**DIAPH1 Diaphanous related formin 1, Canis lupus [A0A5F4CWM0]**

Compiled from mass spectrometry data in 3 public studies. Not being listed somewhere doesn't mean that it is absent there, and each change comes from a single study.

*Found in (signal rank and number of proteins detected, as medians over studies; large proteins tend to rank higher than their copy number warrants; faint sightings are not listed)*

MDCK cells (Canis lupus familiaris with Influenza A virus): rank 610 of 1300 (1 study)
SI-6 cells (Canis lupus familiaris with Influenza A virus): rank 690 of 1300 (1 study)
mammary tumor: rank 1200 of 2000 (1 study)
endothelial colony-forming cells: rank 2600 of 7200 (1 study)